EIF3J (Eukaryotic translation initiation factor 3 subunit J), Bos taurus

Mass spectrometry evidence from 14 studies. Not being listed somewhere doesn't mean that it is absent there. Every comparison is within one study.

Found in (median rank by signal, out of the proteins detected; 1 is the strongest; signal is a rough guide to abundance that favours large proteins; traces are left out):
  testis; no. 500 of 4400 (1 study)
  myoblasts; no. 780 of 4800 (1 study)
  4-6 cell embryo; no. 530 of 1600 (1 study)
  8-12 cell embryo; no. 560 of 1600 (1 study)
  blastocyst; no. 700 of 2200 (2 studies, 630 to 770)
  rumen epithelium; no. 840 of 3000 (1 study)
  arcuate nucleus; no. 1200 of 4300 (1 study)
  kidney; no. 1400 of 5200 (1 study)
  corpus luteum; no. 820 of 1700 (1 study)
  anterior pituitary; no. 1500 of 3800 (1 study)
  submandibular gland; no. 1500 of 3100 (1 study)
  embryo; no. 1100 of 1700 (1 study)
  MDBK cells (Bos taurus with Caprine alphaherpesvirus 1); no. 1500 of 3100 (1 study)
  cumulus cells; no. 1300 of 2100 (1 study)
  MDBK cells; no. 1600 of 3100 (1 study)
  granulosa cells; no. 2500 of 4100 (1 study)

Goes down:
  conventional differentiation medium vs undifferentiated myoblasts in myoblast medium — primary bovine myoblast lines derived from skeletal muscle and expanded in culture — 1.5x (n=2)